Title: HexCer with a 25:0 acyl chain

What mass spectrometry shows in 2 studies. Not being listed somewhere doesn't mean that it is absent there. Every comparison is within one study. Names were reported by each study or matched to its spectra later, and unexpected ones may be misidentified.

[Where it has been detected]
  epididymal adipose tissue (Mus musculus)  1 study
  cerebral cortex (Mus musculus)  1 study
  liver (Mus musculus)  1 study
  skeletal muscle (Mus musculus)  1 study

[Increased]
  aged (112 weeks) vs young (8 weeks) — liver of male C57BL/6J mice — 2.2x (n=5)
  aged (112 weeks) vs young (8 weeks) — femoral muscle of male C57BL/6J mice — 2.4x (n=5)